**lacB (Galactose-6-phosphate isomerase subunit LacB) in Staphylococcus aureus**

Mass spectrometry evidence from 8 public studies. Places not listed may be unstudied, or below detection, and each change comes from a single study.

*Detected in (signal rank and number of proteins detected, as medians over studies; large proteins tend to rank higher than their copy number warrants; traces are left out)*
- cultured cells; rank 590 of 1500 (6 studies, 230 to 940)

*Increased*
- 6 h vs 3 h of growth [cells of Staphylococcus aureus USA300 LAC grown in TSB]: 12x (n=4)
- 16 h vs 3 h of growth [cells of Staphylococcus aureus USA300 LAC grown in TSB]: 22x (n=4)
- 16 h vs 3 h of growth [secreted proteins from Staphylococcus aureus USA300 LAC cultures grown in TSB]: quantified only in 16 h (n=4)

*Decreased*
- stationary phase vs exponential phase [Staphylococcus aureus NCTC8325 cultures in Mueller-Hinton broth]: 2.2x (n=4)
- monensin-resistant mutant 1 vs susceptible parent strain [Staphylococcus aureus USA300 JE2 strains grown in Mueller-Hinton broth]: 1.7x (n=2)
- monensin-resistant mutant 2 vs susceptible parent strain [Staphylococcus aureus USA300 JE2 strains grown in Mueller-Hinton broth]: 2.8x (n=2)
- monensin-resistant mutant 3 vs susceptible parent strain [Staphylococcus aureus USA300 JE2 strains grown in Mueller-Hinton broth]: 1.8x (n=2)